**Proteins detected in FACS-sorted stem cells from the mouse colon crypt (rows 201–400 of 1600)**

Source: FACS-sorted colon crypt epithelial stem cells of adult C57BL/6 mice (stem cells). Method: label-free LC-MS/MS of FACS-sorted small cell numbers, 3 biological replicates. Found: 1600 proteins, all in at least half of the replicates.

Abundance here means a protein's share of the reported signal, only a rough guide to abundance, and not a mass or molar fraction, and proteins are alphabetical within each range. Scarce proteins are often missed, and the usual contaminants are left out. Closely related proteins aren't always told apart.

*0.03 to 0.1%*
• Acadl
• Acadm
• Acadvl
• Acly
• Actn1
• Aifm1
• Ak2
• Akr1a1
• Akr1c13
• Alyref/Alyref2
• Anxa11
• Arcn1
• Arf3/Arf1/Arf2
• Arhgdia
• Atp5f1c
• Atp5me
• Atp5mf
• Atp5pb
• Atp5pf
• Bsg
• Canx
• Caprin1
• Cbx3
• Cct4
• Cct5
• Cct6a
• Cct8
• Cdh17
• Ces1
• Carboxylesterase 1F {ECO:0000312 (CES1F_MOUSE)
• Ces2c
• Chchd3
• Clca1
• Copa
• Cox6a1
• Cox6b1
• Cse1l
• Ctnnb1
• Ctnnd1
• Cyb5a
• Cyc1
• Ddx21
• Ddx39b
• Ddx3x/D1Pas1
• Dhx9
• Dld
• Dync1h1
• Echs1
• Eci1
• Eef1g
• Eif5a/Eif5a2
• Elavl1
• Epcam
• Eprs1
• Erh
• Ethe1
• Ezr
• Fasn
• Fbl
• Fh
• Fkbp4
• G3bp1
• Gdi2
• Gmds
• Golm1
• Got2
• Gpi
• Gpx2
• Gss
• Gsto1
• Hdlbp
• Hnrnpa0
• Hnrnpc
• Hnrnph1
• Hnrnpl
• Hsd17b10
• Hspa4
• Hyou1
• Idh3a
• Immt
• Iqgap1
• Ivd
• Jup
• Khsrp
• Kpnb1
• Lad1
• Lasp1
• Letm1
• Lgals3
• Lima1
• Lmnb2
• Macroh2a1
• Maoa
• Mcm3
• Mcm4
• Mcm7
• Me2
• Misp
• Mki67
• Phosphate carrier protein, mitochondrial (MPCP_MOUSE)
• Mrpl12
• Mtco2
• Naca
• Nans
• Ndufa4
• Ndufa9
• Ndufs1
• Nme1
• Nolc1
• Nucb1
• Ogdh
• Otc
• Pa2g4
• Papss2
• Pcbp1
• Pdia6
• Pdlim1
• Pebp1
• Pgam1
• Pgd
• Pigr
• Plcb3
• Ppa1
• Ppib
• Ppp2r1a
• Prdx3
• Prdx4
• Prdx6
• Prkcsh
• Psma1
• Psma6
• Psma7
• Pycard
• Rab11b/Rab11a
• Rab1a
• Rbbp7
• Rbmxl1/Rbmx
• Rpl10a
• Rpl12
• Rpl14
• Rpl15
• Rpl17
• Rpl19
• Rpl21
• Rpl22
• Rpl26
• Rpl27a
• Rpl28
• Rpl3
• Rpl31
• Rpl34
• Rpl9
• Rplp0
• Rpn2
• Rps11
• Rps15
• Rps16
• Rps18
• Rps23
• Rps25
• Rps28
• Rps9
• S100a6
• Sdhb
• Serpinb1a
• Set
• Sf3b3
• Sfn
• Shmt1
• Snd1
• Snrpd1
• Sord
• Sri
• Srsf1
• Srsf3
• Srsf6
• Srsf7
• Ssb
• Stip1
• Stmn1
• Sucla2
• Syncrip
• Tardbp
• Tcp1
• Tmed10
• Tmsb10
• Tpr
• Trap1
• Trim28
• Tspan8
• Txn
• UDP-glucuronosyltransferase 1-7C (UD17C_MOUSE)
• Uqcrb
• Vars1
• Vcl
• Vdac2
• Wdr1
• Ybx1
• Ywhah
• Ywhaq